Title: TCDM_04169 – Prokaryotic-type class I peptide chain release factors domain-containing protein, Trypanosoma cruzi

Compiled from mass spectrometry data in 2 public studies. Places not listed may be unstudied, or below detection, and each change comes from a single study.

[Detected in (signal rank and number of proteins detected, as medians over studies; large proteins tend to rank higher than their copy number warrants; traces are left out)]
* cultured cells	#1500 of 3400 (2 studies, 990 to 1900)
* cultured cells (Trypanosoma cruzi with Rattus norvegicus)	#1500 of 3100 (1 study)

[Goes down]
* Trypanosoma cruzi Sylvio X10 amastigotes purified from infected H9-C2 cardiomyocyte cultures vs Trypanosoma cruzi Sylvio X10 epimastigotes from axenic culture; amastigotes vs epimastigotes: 1.9x (n=4)
* Trypanosoma cruzi Sylvio X10 cell culture-derived trypomastigotes from infected H9-C2 cardiomyocyte cultures vs Trypanosoma cruzi Sylvio X10 epimastigotes from axenic culture; cell-derived trypomastigotes vs epimastigotes: 1.7x (n=4)